== RPN9 26S proteasome regulatory subunit___(1 of 1) K03039 - 26S proteasome regulatory subunit N9 (PSMD13, RPN9) in Chlamydomonas reinhardtii ==

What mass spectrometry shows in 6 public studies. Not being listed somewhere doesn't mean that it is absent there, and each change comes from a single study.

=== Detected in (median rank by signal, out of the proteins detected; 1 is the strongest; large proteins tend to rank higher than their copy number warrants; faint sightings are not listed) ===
  cultured cells [#1100 of 2800 (5 studies, 870 to 1300)]

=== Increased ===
  0.2 M NaCl for 18 h vs time-matched control without added NaCl — cultures of Chlamydomonas reinhardtii low-starch strain CC-4325 sta1-1 grown in TAP medium — 1.3-fold (n=2)
  high light for 24 h vs normal light — Chlamydomonas reinhardtii cells grown photoautotrophically in TP medium (strains CC-124, CC-125 and CC-4375 IFT46::YFP) — 1.6-fold (n=12)